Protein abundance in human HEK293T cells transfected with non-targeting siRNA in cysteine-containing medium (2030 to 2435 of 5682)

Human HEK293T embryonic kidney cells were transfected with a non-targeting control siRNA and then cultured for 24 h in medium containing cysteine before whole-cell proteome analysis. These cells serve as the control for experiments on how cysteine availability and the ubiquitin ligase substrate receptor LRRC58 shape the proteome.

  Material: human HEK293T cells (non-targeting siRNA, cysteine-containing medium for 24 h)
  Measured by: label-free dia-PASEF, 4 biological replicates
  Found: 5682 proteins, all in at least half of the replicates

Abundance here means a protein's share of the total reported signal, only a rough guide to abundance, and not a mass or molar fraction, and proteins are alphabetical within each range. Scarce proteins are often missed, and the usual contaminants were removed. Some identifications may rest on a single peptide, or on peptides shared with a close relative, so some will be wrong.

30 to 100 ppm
ABCE1 (ATP-binding cassette sub-family E member 1) [P61221]; ABHD14B (Putative protein-lysine deacylase ABHD14B) [Q96IU4]; ABL2 (Tyrosine-protein kinase ABL2) [P42684]; ABLIM1 (Actin-binding LIM protein 1) [O14639]; ACOT7 (Cytosolic acyl coenzyme A thioester hydrolase) [O00154]; ACTL6A (Actin-like protein 6A) [O96019]; ACTR2 (Actin-related protein 2) [P61160]; ADD2 (Beta-adducin) [P35612]; ADNP (Activity-dependent neuroprotector homeobox protein) [Q9H2P0]; AFF4 (AF4/FMR2 family member 4) [Q9UHB7]; AIMP2 (Aminoacyl tRNA synthase complex-interacting multifunctional protein 2) [Q13155]; AKAP1 (A-kinase anchor protein 1, mitochondrial) [Q92667].
AKAP13 (A-kinase anchor protein 13) [Q12802]; ALCAM (CD166 antigen) [Q13740]; ALKBH5 (RNA demethylase ALKBH5) [Q6P6C2]; AMD1 (S-adenosylmethionine decarboxylase proenzyme) [P17707]; AMPH (Amphiphysin) [P49418]; ANAPC13 (Anaphase-promoting complex subunit 13) [Q9BS18]; ANKHD1 (Ankyrin repeat and KH domain-containing protein 1) [Q8IWZ3]; ANKLE2 (Ankyrin repeat and LEM domain-containing protein 2) [Q86XL3]; ANKS1A (Ankyrin repeat and SAM domain-containing protein 1A) [Q92625]; ANXA11 (Annexin A11) [P50995]; ARFIP1 (Arfaptin-1) [P53367]; ARHGAP17 (Rho GTPase-activating protein 17) [Q68EM7].
ARL2BP (ADP-ribosylation factor-like protein 2-binding protein) [Q9Y2Y0]; ARL8A (ADP-ribosylation factor-like protein 8A) [Q96BM9]; ARPC2 (Actin-related protein 2/3 complex subunit 2) [O15144]; ARPC4 (Actin-related protein 2/3 complex subunit 4) [P59998]; ASF1B (Histone chaperone ASF1B) [Q9NVP2]; ASNS (Asparagine synthetase [glutamine-hydrolyzing]) [P08243]; ATAD3A (ATPase family AAA domain-containing protein 3A) [Q9NVI7]; ATF2 (Cyclic AMP-dependent transcription factor ATF-2) [P15336]; ATF7 (Cyclic AMP-dependent transcription factor ATF-7) [P17544]; ATF7IP (Activating transcription factor 7-interacting protein 1) [Q6VMQ6]; ATP5MJ (ATP synthase F(0) complex subunit j, mitochondrial) [P56378]; ATP6V1A (V-type proton ATPase catalytic subunit A) [P38606].
ATXN10 (Ataxin-10) [Q9UBB4]; AURKAIP1 (Small ribosomal subunit protein mS38) [Q9NWT8]; BACH1 (Transcription regulator protein BACH1) [O14867]; BAG1 (BAG family molecular chaperone regulator 1) [Q99933]; BBX (HMG box transcription factor BBX) [Q8WY36]; BCL7B (B-cell CLL/lymphoma 7 protein family member B) [Q9BQE9]; BCL9 (B-cell CLL/lymphoma 9 protein) [O00512]; BCOR (BCL-6 corepressor) [Q6W2J9]; BLMH (Bleomycin hydrolase) [Q13867]; BMS1 (Ribosome biogenesis protein BMS1 homolog) [Q14692]; BOLA3 (BolA-like protein 3) [Q53S33]; BOP1 (Ribosome biogenesis protein BOP1) [Q14137].
BRD8 (Bromodomain-containing protein 8) [Q9H0E9]; BRIX1 (Ribosome biogenesis protein BRX1 homolog) [Q8TDN6]; BZW2 (eIF5-mimic protein 1) [Q9Y6E2]; C11orf54 (Ester hydrolase C11orf54) [Q9H0W9]; C14orf119 (Uncharacterized protein C14orf119) [Q9NWQ9]; C1orf50 (Uncharacterized protein C1orf50) [Q9BV19]; CAPZA2 (F-actin-capping protein subunit alpha-2) [P47755]; CARM1 (Histone-arginine methyltransferase CARM1) [Q86X55]; CBX2 (Chromobox protein homolog 2) [Q14781]; CBX8 (Chromobox protein homolog 8) [Q9HC52]; CC2D1A (Coiled-coil and C2 domain-containing protein 1A) [Q6P1N0]; CCAR2 (Cell cycle and apoptosis regulator protein 2) [Q8N163].
CCDC32 (Coiled-coil domain-containing protein 32) [Q9BV29]; CCDC93 (Coiled-coil domain-containing protein 93) [Q567U6]; CD276 (CD276 antigen) [Q5ZPR3]; CD63 (CD63 antigen) [P08962]; CDC40 (Pre-mRNA-processing factor 17) [O60508]; CDC42EP4 (Cdc42 effector protein 4) [Q9H3Q1]; CDCA8 (Borealin) [Q53HL2]; CDK2 (Cyclin-dependent kinase 2) [P24941]; CELF1 (CUGBP Elav-like family member 1) [Q92879]; CENPC (Centromere protein C) [Q03188]; CEP128 (Centrosomal protein of 128 kDa) [Q6ZU80]; CEP97 (Centrosomal protein of 97 kDa) [Q8IW35].
CGN (Cingulin) [Q9P2M7]; CHD4 (Chromodomain-helicase-DNA-binding protein 4) [Q14839]; CHD7 (Chromodomain-helicase-DNA-binding protein 7) [Q9P2D1]; CHD8 (Chromodomain-helicase-DNA-binding protein 8) [Q9HCK8]; CHP1 (Calcineurin B homologous protein 1) [Q99653]; CISD2 (CDGSH iron-sulfur domain-containing protein 2) [Q8N5K1]; CIZ1 (Cip1-interacting zinc finger protein) [Q9ULV3]; CNOT2 (CCR4-NOT transcription complex subunit 2) [Q9NZN8]; CNP (2',3'-cyclic-nucleotide 3'-phosphodiesterase) [P09543]; COMMD8 (COMM domain-containing protein 8) [Q9NX08]; COPS2 (COP9 signalosome complex subunit 2) [P61201]; COPS4 (COP9 signalosome complex subunit 4) [Q9BT78].
COPS5 (COP9 signalosome complex subunit 5) [Q92905]; COPS6 (COP9 signalosome complex subunit 6) [Q7L5N1]; COX7A2 (Cytochrome c oxidase subunit 7A2, mitochondrial) [P14406]; CPSF4 (Cleavage and polyadenylation specificity factor subunit 4) [O95639]; CREBBP (CREB-binding protein) [Q92793]; CROCC (Rootletin) [Q5TZA2]; CS (Citrate synthase, mitochondrial) [O75390]; CTNNA1 (Catenin alpha-1) [P35221]; CTNNBIP1 (Beta-catenin-interacting protein 1) [Q9NSA3]; CTNNBL1 (Beta-catenin-like protein 1) [Q8WYA6]; CUL1 (Cullin-1) [Q13616]; CUL2 (Cullin-2) [Q13617].
CYB5R3 (NADH-cytochrome b5 reductase 3) [P00387]; DCTN5 (Dynactin subunit 5) [Q9BTE1]; DCUN1D5 (DCN1-like protein 5) [Q9BTE7]; DDRGK1 (DDRGK domain-containing protein 1) [Q96HY6]; DDX39A (ATP-dependent RNA helicase DDX39A) [O00148]; DDX52 (Probable ATP-dependent RNA helicase DDX52) [Q9Y2R4]; DHFR (Dihydrofolate reductase) [P00374]; DHX16 (Pre-mRNA-splicing factor ATP-dependent RNA helicase DHX16) [O60231]; DHX36 (ATP-dependent DNA/RNA helicase DHX36) [Q9H2U1]; DHX37 (Probable ATP-dependent RNA helicase DHX37) [Q8IY37]; DIABLO (Diablo IAP-binding mitochondrial protein) [Q9NR28]; DIS3 (Exosome complex exonuclease RRP44) [Q9Y2L1].
DNM1L (Dynamin-1-like protein) [O00429]; DNM2 (Dynamin-2) [P50570]; DSP (Desmoplakin) [P15924]; DTNBP1 (Dysbindin) [Q96EV8]; DVL2 (Segment polarity protein dishevelled homolog DVL-2) [O14641]; EAF1 (ELL-associated factor 1) [Q96JC9]; EEF1E1 (Eukaryotic translation elongation factor 1 epsilon-1) [O43324]; EIF2A (Eukaryotic translation initiation factor 2A) [Q9BY44]; EIF2AK2 (Interferon-induced, double-stranded RNA-activated protein kinase) [P19525]; EIF2B4 (Translation initiation factor eIF2B subunit delta) [Q9UI10]; EIF2S3 (Eukaryotic translation initiation factor 2 subunit 3) [P41091]; EIPR1 (EARP and GARP complex-interacting protein 1) [Q53HC9].
ELP2 (Elongator complex protein 2) [Q6IA86]; EPN1 (Epsin-1) [Q9Y6I3]; EPS15 (Epidermal growth factor receptor substrate 15) [P42566]; ERCC6L (DNA excision repair protein ERCC-6-like) [Q2NKX8]; ERLIN2 (Erlin-2) [O94905]; EXOSC7 (Exosome complex component RRP42) [Q15024]; EXOSC8 (Exosome complex component RRP43) [Q96B26]; FADD (FAS-associated death domain protein) [Q13158]; FAF2 (FAS-associated factor 2) [Q96CS3]; FAM117B (Protein FAM117B) [Q6P1L5]; FAM168B (Myelin-associated neurite-outgrowth inhibitor) [A1KXE4]; FAM193B (Protein FAM193B) [Q96PV7].
FAM204A (Protein FAM204A) [Q9H8W3]; FKBP14 (Peptidyl-prolyl cis-trans isomerase FKBP14) [Q9NWM8]; FMR1 (Fragile X messenger ribonucleoprotein 1) [Q06787]; FNBP1 (Formin-binding protein 1) [Q96RU3]; FSCN1 (Fascin) [Q16658]; GABPB1 (GA-binding protein subunit beta-1) [Q06547]; GATA6 (Transcription factor GATA-6) [Q92908]; GATAD2A (Transcriptional repressor p66-alpha) [Q86YP4]; GET3 (ATPase GET3) [O43681]; GET4 (Golgi to ER traffic protein 4 homolog) [Q7L5D6]; GFER (FAD-linked sulfhydryl oxidase ALR) [P55789]; GGA3 (ADP-ribosylation factor-binding protein GGA3) [Q9NZ52].
GINS2 (DNA replication complex GINS protein PSF2) [Q9Y248]; GIPC1 (PDZ domain-containing protein GIPC1) [O14908]; GLUD1 (Glutamate dehydrogenase 1, mitochondrial) [P00367]; GOLGA3 (Golgin subfamily A member 3) [Q08378]; GOLGA5 (Golgin subfamily A member 5) [Q8TBA6]; GOLM1 (Golgi membrane protein 1) [Q8NBJ4]; GOPC (Golgi-associated PDZ and coiled-coil motif-containing protein) [Q9HD26]; GPS1 (COP9 signalosome complex subunit 1) [Q13098]; GPSM1 (G-protein-signaling modulator 1) [Q86YR5]; GRIP1 (Glutamate receptor-interacting protein 1) [Q9Y3R0]; GTF2H5 (General transcription factor IIH subunit 5) [Q6ZYL4]; GTSE1 (G2 and S phase-expressed protein 1) [Q9NYZ3].
GUK1 (Guanylate kinase) [Q16774]; HAT1 (Histone acetyltransferase type B catalytic subunit) [O14929]; HAUS7 (HAUS augmin-like complex subunit 7) [Q99871]; HDAC1 (Histone deacetylase 1) [Q13547]; HK2 (Hexokinase-2) [P52789]; HLA-A (HLA class I histocompatibility antigen, A alpha chain) [P04439]; HOOK1 (Protein Hook homolog 1) [Q9UJC3]; HOOK3 (Protein Hook homolog 3) [Q86VS8]; HOXB6 (Homeobox protein Hox-B6) [P17509]; HSF1 (Heat shock factor protein 1) [Q00613]; HSPA14 (Heat shock 70 kDa protein 14) [Q0VDF9]; HSPBP1 (Hsp70-binding protein 1) [Q9NZL4].
IDH3A (Isocitrate dehydrogenase [NAD] subunit alpha, mitochondrial) [P50213]; IFT22 (Intraflagellar transport protein 22 homolog) [Q9H7X7]; ILKAP (Integrin-linked kinase-associated serine/threonine phosphatase 2C) [Q9H0C8]; ING5 (Inhibitor of growth protein 5) [Q8WYH8]; IPO9 (Importin-9) [Q96P70]; IQGAP1 (Ras GTPase-activating-like protein IQGAP1) [P46940]; ISOC1 (Isochorismatase domain-containing protein 1) [Q96CN7]; KCMF1 (E3 ubiquitin-protein ligase KCMF1) [Q9P0J7]; KIF20B (Kinesin-like protein KIF20B) [Q96Q89]; KRT8 (Keratin, type II cytoskeletal 8) [P05787]; LAMB1 (Laminin subunit beta-1) [P07942]; LAMC1 (Laminin subunit gamma-1) [P11047].
LAS1L (Ribosomal biogenesis protein LAS1L) [Q9Y4W2]; LGALS3BP (Galectin-3-binding protein) [Q08380]; LGALSL (Galectin-related protein) [Q3ZCW2]; LIG3 (DNA ligase 3) [P49916]; LIN28B (Protein lin-28 homolog B) [Q6ZN17]; LMAN2 (Vesicular integral-membrane protein VIP36) [Q12907]; LMO7 (LIM domain only protein 7) [Q8WWI1]; LNPK (Endoplasmic reticulum junction formation protein lunapark) [Q9C0E8]; MAP2K2 (Dual specificity mitogen-activated protein kinase kinase 2) [P36507]; MAPRE3 (Microtubule-associated protein RP/EB family member 3) [Q9UPY8]; MARF1 (Meiosis regulator and mRNA stability factor 1) [Q9Y4F3]; MAT2B (Methionine adenosyltransferase 2 subunit beta) [Q9NZL9].
MBD1 (Methyl-CpG-binding domain protein 1) [Q9UIS9]; MBLAC1 (Metallo-beta-lactamase domain-containing protein 1) [A4D2B0]; MCTS1 (Malignant T-cell-amplified sequence 1) [Q9ULC4]; MED1 (Mediator of RNA polymerase II transcription subunit 1) [Q15648]; MED30 (Mediator of RNA polymerase II transcription subunit 30) [Q96HR3]; MED9 (Mediator of RNA polymerase II transcription subunit 9) [Q9NWA0]; METAP1 (Methionine aminopeptidase 1) [P53582]; MNAT1 (CDK-activating kinase assembly factor MAT1) [P51948]; MPLKIP (M-phase-specific PLK1-interacting protein) [Q8TAP9]; MRPL14 (Large ribosomal subunit protein uL14m) [Q6P1L8]; MRPL52 (Large ribosomal subunit protein mL52) [Q86TS9]; MRPL53 (Large ribosomal subunit protein mL53) [Q96EL3].
MRPL58 (Large ribosomal subunit protein mL62) [Q14197]; MSH2 (DNA mismatch repair protein Msh2) [P43246]; MSI2 (RNA-binding protein Musashi homolog 2) [Q96DH6]; MSRB2 (Methionine-R-sulfoxide reductase B2, mitochondrial) [Q9Y3D2]; MTAP (S-methyl-5'-thioadenosine phosphorylase) [Q13126]; MTFR1L (Mitochondrial fission regulator 1-like) [Q9H019]; MTURN (Maturin) [Q8N3F0]; MZT1 (Mitotic-spindle organizing protein 1) [Q08AG7]; MZT2A (Mitotic-spindle organizing protein 2A) [Q6P582]; NAA15 (N-alpha-acetyltransferase 15, NatA auxiliary subunit) [Q9BXJ9]; NAA50 (N-alpha-acetyltransferase 50) [Q9GZZ1]; NAXE (NAD(P)H-hydrate epimerase) [Q8NCW5].
NDC80 (Kinetochore protein NDC80 homolog) [O14777]; NDUFA7 (NADH dehydrogenase [ubiquinone] 1 alpha subcomplex subunit 7) [O95182]; NDUFAF3 (NADH dehydrogenase [ubiquinone] 1 alpha subcomplex assembly factor 3) [Q9BU61]; NDUFS5 (NADH dehydrogenase [ubiquinone] iron-sulfur protein 5) [O43920]; NEK9 (Serine/threonine-protein kinase Nek9) [Q8TD19]; NFX1 (Transcriptional repressor NF-X1) [Q12986]; NHERF2 (Na(+)/H(+) exchange regulatory cofactor NHE-RF2) [Q15599]; NKAPD1 (Uncharacterized protein NKAPD1) [Q6ZUT1]; NOL11 (Nucleolar protein 11) [Q9H8H0]; NOL8 (Nucleolar protein 8) [Q76FK4]; NOP10 (H/ACA ribonucleoprotein complex subunit 3) [Q9NPE3]; NSA2 (Ribosome biogenesis protein NSA2 homolog) [O95478].
NUP133 (Nuclear pore complex protein Nup133) [Q8WUM0]; NUP85 (Nuclear pore complex protein Nup85) [Q9BW27]; OCRL (Inositol polyphosphate 5-phosphatase OCRL) [Q01968]; OS9 (Protein OS-9) [Q13438]; OSBP (Oxysterol-binding protein 1) [P22059]; OTUD4 (OTU domain-containing protein 4) [Q01804]; P3H1 (Prolyl 3-hydroxylase 1) [Q32P28]; PABIR1 (PPP2R1A-PPP2R2A-interacting phosphatase regulator 1) [Q96E09]; PABIR2 (PABIR family member 2) [Q7Z309]; PAIP1 (Polyadenylate-binding protein-interacting protein 1) [Q9H074]; PAIP2B (Polyadenylate-binding protein-interacting protein 2B) [Q9ULR5]; PAK1 (Serine/threonine-protein kinase PAK 1) [Q13153].
PALLD (Palladin) [Q8WX93]; PALM2AKAP2 (PALM2-AKAP2 fusion protein) [Q9Y2D5]; PAPSS1 (Bifunctional 3'-phosphoadenosine 5'-phosphosulfate synthase 1) [O43252]; PARD3 (Partitioning defective 3 homolog) [Q8TEW0]; PARG (Poly(ADP-ribose) glycohydrolase) [Q86W56]; PARN (Poly(A)-specific ribonuclease PARN) [O95453]; PATL1 (Protein PAT1 homolog 1) [Q86TB9]; PAXBP1 (PAX3- and PAX7-binding protein 1) [Q9Y5B6]; PCBP3 (Poly(rC)-binding protein 3) [P57721]; PDCD10 (Programmed cell death protein 10) [Q9BUL8]; PDCD6 (Programmed cell death protein 6) [O75340]; PDLIM2 (PDZ and LIM domain protein 2) [Q96JY6].
PDXDC1 (Pyridoxal-dependent decarboxylase domain-containing protein 1) [Q6P996]; PEF1 (Peflin) [Q9UBV8]; PEPD (Xaa-Pro dipeptidase) [P12955]; PEX14 (Peroxisomal membrane protein PEX14) [O75381]; PGM2 (Phosphopentomutase) [Q96G03]; PGP (Glycerol-3-phosphate phosphatase) [A6NDG6]; PHF10 (PHD finger protein 10) [Q8WUB8]; PHF14 (PHD finger protein 14) [O94880]; PHF2 (Lysine-specific demethylase PHF2) [O75151]; PHF3 (PHD finger protein 3) [Q92576]; PHRF1 (PHD and RING finger domain-containing protein 1) [Q9P1Y6]; PJA2 (E3 ubiquitin-protein ligase Praja-2) [O43164].
PKN2 (Serine/threonine-protein kinase N2) [Q16513]; PLBD2 (Putative phospholipase B-like 2) [Q8NHP8]; PLS1 (Plastin-1) [Q14651]; PM20D2 (Xaa-Arg dipeptidase) [Q8IYS1]; POLR1H (DNA-directed RNA polymerase I subunit RPA12) [Q9P1U0]; POMP (Proteasome maturation protein) [Q9Y244]; POU2F1 (POU domain, class 2, transcription factor 1) [P14859]; PPP1R13L (RelA-associated inhibitor) [Q8WUF5]; PPP1R14C (Protein phosphatase 1 regulatory subunit 14C) [Q8TAE6]; PPP2R2A (Serine/threonine-protein phosphatase 2A 55 kDa regulatory subunit B alpha isoform) [P63151]; PPT1 (Palmitoyl-protein thioesterase 1) [P50897]; PRPF4 (U4/U6 small nuclear ribonucleoprotein Prp4) [O43172].
PUS7 (Pseudouridylate synthase 7 homolog) [Q96PZ0]; PYGB (Glycogen phosphorylase, brain form) [P11216]; R3HCC1L (Coiled-coil domain-containing protein R3HCC1L) [Q7Z5L2]; RAB1B (Ras-related protein Rab-1B) [Q9H0U4]; RAB21 (Ras-related protein Rab-21) [Q9UL25]; RAD21 (Double-strand-break repair protein rad21 homolog) [O60216]; RAD50 (DNA repair protein RAD50) [Q92878]; RAE1 (mRNA export factor RAE1) [P78406]; RANBP9 (Ran-binding protein 9) [Q96S59]; RBM27 (RNA-binding protein 27) [Q9P2N5]; RBM28 (RNA-binding protein 28) [Q9NW13]; RBM34 (RNA-binding protein 34) [P42696].
RBM38 (RNA-binding protein 38) [Q9H0Z9]; RBMS1 (RNA-binding motif, single-stranded-interacting protein 1) [P29558]; RBSN (Rabenosyn-5) [Q9H1K0]; RIOK1 (Serine/threonine-protein kinase RIO1) [Q9BRS2]; RNF169 (E3 ubiquitin-protein ligase RNF169) [Q8NCN4]; RNF20 (E3 ubiquitin-protein ligase BRE1A) [Q5VTR2]; RNF25 (E3 ubiquitin-protein ligase RNF25) [Q96BH1]; RNF40 (E3 ubiquitin-protein ligase BRE1B) [O75150]; RP9 (Retinitis pigmentosa 9 protein) [Q8TA86]; RPA1 (Replication protein A 70 kDa DNA-binding subunit) [P27694]; RPAIN (RPA-interacting protein) [Q86UA6]; RPAP3 (RNA polymerase II-associated protein 3) [Q9H6T3].
RPN2 (Dolichyl-diphosphooligosaccharide--protein glycosyltransferase subunit 2) [P04844]; RPP25 (Ribonuclease P protein subunit p25) [Q9BUL9]; RRM1 (Ribonucleoside-diphosphate reductase large subunit) [P23921]; RRP1 (Ribosomal RNA processing protein 1 homolog A) [P56182]; RRP8 (Ribosomal RNA-processing protein 8) [O43159]; RSL24D1 (Probable ribosome biogenesis protein RLP24) [Q9UHA3]; SART3 (Spliceosome associated factor 3, U4/U6 recycling protein) [Q15020]; SCAMP1 (Secretory carrier-associated membrane protein 1) [O15126]; SCAMP2 (Secretory carrier-associated membrane protein 2) [O15127]; SCYL1 (N-terminal kinase-like protein) [Q96KG9]; SDCBP (Syntenin-1) [O00560]; SEC22B (Vesicle-trafficking protein SEC22b) [O75396].
SEC23A (Protein transport protein Sec23A) [Q15436]; SEC24C (Protein transport protein Sec24C) [P53992]; SELENOM (Selenoprotein M) [Q8WWX9]; SEPTIN7 (Septin-7) [Q16181]; SETD2 (Histone-lysine N-methyltransferase SETD2) [Q9BYW2]; SF3B6 (Splicing factor 3B subunit 6) [Q9Y3B4]; SH3GLB2 (Endophilin-B2) [Q9NR46]; SH3PXD2B (SH3 and PX domain-containing protein 2B) [A1X283]; SLAIN2 (SLAIN motif-containing protein 2) [Q9P270]; SLC39A6 (Zinc transporter ZIP6) [Q13433]; SLC7A5 (Large neutral amino acids transporter small subunit 1) [Q01650]; SMARCA4 (SWI/SNF-related matrix-associated actin-dependent regulator of chromatin subfamily A member 4) [P51532].
SMC1A (Structural maintenance of chromosomes protein 1A) [Q14683]; SMC2 (Structural maintenance of chromosomes protein 2) [O95347]; SMC4 (Structural maintenance of chromosomes protein 4) [Q9NTJ3]; SMS (Spermine synthase) [P52788]; SNRNP40 (U5 small nuclear ribonucleoprotein 40 kDa protein) [Q96DI7]; SNRPD1 (Small nuclear ribonucleoprotein Sm D1) [P62314]; SNX1 (Sorting nexin-1) [Q13596]; SNX6 (Sorting nexin-6) [Q9UNH7]; SNX9 (Sorting nexin-9) [Q9Y5X1]; SPDL1 (Protein Spindly) [Q96EA4]; SPTY2D1 (Protein SPT2 homolog) [Q68D10]; SRSF12 (Serine/arginine-rich splicing factor 12) [Q8WXF0].
SRSF8 (Serine/arginine-rich splicing factor 8) [Q9BRL6]; SSR4 (Translocon-associated protein subunit delta) [P51571]; STK24 (Serine/threonine-protein kinase 24) [Q9Y6E0]; STRBP (Spermatid perinuclear RNA-binding protein) [Q96SI9]; STX6 (Syntaxin-6) [O43752]; SYMPK (Symplekin) [Q92797]; SYNRG (Synergin gamma) [Q9UMZ2]; SYPL1 (Synaptophysin-like protein 1) [Q16563]; TAB2 (TGF-beta-activated kinase 1 and MAP3K7-binding protein 2) [Q9NYJ8]; TACC1 (Transforming acidic coiled-coil-containing protein 1) [O75410]; TBC1D10B (TBC1 domain family member 10B) [Q4KMP7]; TBCC (Tubulin-specific chaperone C) [Q15814].
TCEAL5/TCEAL3 (Transcription elongation factor A protein-like 5) [Q5H9L2]; TCF20 (Transcription factor 20) [Q9UGU0]; TIPRL (TIP41-like protein) [O75663]; TJAP1 (Tight junction-associated protein 1) [Q5JTD0]; TJP2 (Tight junction protein 2) [Q9UDY2]; TLK2 (Serine/threonine-protein kinase tousled-like 2) [Q86UE8]; TMED10 (Transmembrane emp24 domain-containing protein 10) [P49755]; TOMM40 (Mitochondrial import receptor subunit TOM40 homolog) [O96008]; TOMM5 (Mitochondrial import receptor subunit TOM5 homolog) [Q8N4H5]; TOMM7 (Mitochondrial import receptor subunit TOM7 homolog) [Q9P0U1]; TOP2B (DNA topoisomerase 2-beta) [Q02880]; TPPP3 (Tubulin polymerization-promoting protein family member 3) [Q9BW30].
TRAPPC3 (Trafficking protein particle complex subunit 3) [O43617]; TRIP10 (Cdc42-interacting protein 4) [Q15642]; TRUB1 (Pseudouridylate synthase TRUB1) [Q8WWH5]; TSPAN6 (Tetraspanin-6) [O43657]; TSPYL1 (Testis-specific Y-encoded-like protein 1) [Q9H0U9]; TTLL12 (Tubulin--tyrosine ligase-like protein 12) [Q14166]; TUBG1 (Tubulin gamma-1 chain) [P23258]; TXLNG (Gamma-taxilin) [Q9NUQ3]; UACA (Uveal autoantigen with coiled-coil domains and ankyrin repeats) [Q9BZF9]; UBAP1 (Ubiquitin-associated protein 1) [Q9NZ09]; UBE2C (Ubiquitin-conjugating enzyme E2 C) [O00762]; UBE2T (Ubiquitin-conjugating enzyme E2 T) [Q9NPD8].
UGDH (UDP-glucose 6-dehydrogenase) [O60701]; UGGT1 (UDP-glucose:glycoprotein glucosyltransferase 1) [Q9NYU2]; UNC45A (Protein unc-45 homolog A) [Q9H3U1]; UQCR10 (Cytochrome b-c1 complex subunit 9) [Q9UDW1]; UQCRC2 (Cytochrome b-c1 complex subunit 2, mitochondrial) [P22695]; UTP3 (Something about silencing protein 10) [Q9NQZ2]; VDAC3 (Non-selective voltage-gated ion channel VDAC3) [Q9Y277]; VPS26A (Vacuolar protein sorting-associated protein 26A) [O75436]; VPS37C (Vacuolar protein sorting-associated protein 37C) [A5D8V6]; VPS72 (Vacuolar protein sorting-associated protein 72 homolog) [Q15906]; VTI1A (Vesicle transport through interaction with t-SNAREs homolog 1A) [Q96AJ9]; WAC (WW domain-containing adapter protein with coiled-coil) [Q9BTA9].
WASHC2C (WASH complex subunit 2C) [Q9Y4E1]; WDR1 (WD repeat-containing protein 1) [O75083]; WDR12 (Ribosome biogenesis protein WDR12) [Q9GZL7]; WDR18 (WD repeat-containing protein 18) [Q9BV38]; WDR55 (WD repeat-containing protein 55) [Q9H6Y2]; WIPF1 (WAS/WASL-interacting protein family member 1) [O43516]; WRNIP1 (ATPase WRNIP1) [Q96S55]; XIAP (E3 ubiquitin-protein ligase XIAP) [P98170]; XPO5 (Exportin-5) [Q9HAV4]; XRCC1 (DNA repair protein XRCC1) [P18887]; YTHDC1 (YTH domain-containing protein 1) [Q96MU7]; ZFAND5 (AN1-type zinc finger protein 5) [O76080].
ZFYVE16 (Zinc finger FYVE domain-containing protein 16) [Q7Z3T8]; ZFYVE19 (Abscission/NoCut checkpoint regulator) [Q96K21]; ZGPAT (Zinc finger CCCH-type with G patch domain-containing protein) [Q8N5A5]; ZIC2 (Zinc finger protein ZIC 2) [O95409]; ZNF281 (Zinc finger protein 281) [Q9Y2X9]; ZNF384 (Zinc finger protein 384) [Q8TF68]; ZNF512 (Zinc finger protein 512) [Q96ME7]; ZNF579 (Zinc finger protein 579) [Q8NAF0]; ZNF771 (Zinc finger protein 771) [Q7L3S4]; ZNHIT3 (Zinc finger HIT domain-containing protein 3) [Q15649].